# lectin-28C – Lectin type C, Drosophila melanogaster

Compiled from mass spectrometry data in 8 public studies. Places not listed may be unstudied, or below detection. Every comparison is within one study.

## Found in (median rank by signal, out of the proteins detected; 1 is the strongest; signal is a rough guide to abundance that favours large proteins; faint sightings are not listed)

* prepupa; rank 1800 of 6900 (1 study)
* head; rank 1600 of 5300 (3 studies, 740 to 2400)
* whole body; rank 1900 of 5100 (2 studies)
* flight muscle; rank 1500 of 2200 (1 study)

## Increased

* salm knockdown vs wild type — indirect flight muscles of adult Drosophila melanogaster — 5.9x (n=2)

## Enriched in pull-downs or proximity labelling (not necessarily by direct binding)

* Golgi Mgat2-TurboID vs cytosolic V5-TurboID labeling — NeutrAvidin pull-downs of biotinylated proteins from fat body of Drosophila melanogaster larvae 6 h after wing imaginal disc ablation — 120x (n=3)
* ER BirA*G3-ER vs cytosolic V5-TurboID labeling — NeutrAvidin pull-downs of biotinylated proteins from fat body of Drosophila melanogaster larvae 6 h after wing imaginal disc ablation — 120x (n=3)
* Golgi Mgat2-TurboID vs lacZ without TurboID — NeutrAvidin pull-downs of biotinylated proteins from fat body of Drosophila melanogaster larvae 6 h after wing imaginal disc ablation — 4.5x (n=3)
* Golgi Mgat2-TurboID vs cytosolic V5-TurboID labeling — NeutrAvidin pull-downs of biotinylated proteins from fat body of Drosophila melanogaster larvae 0 h after wing imaginal disc ablation — 48x (n=3); this study has 2 more such comparisons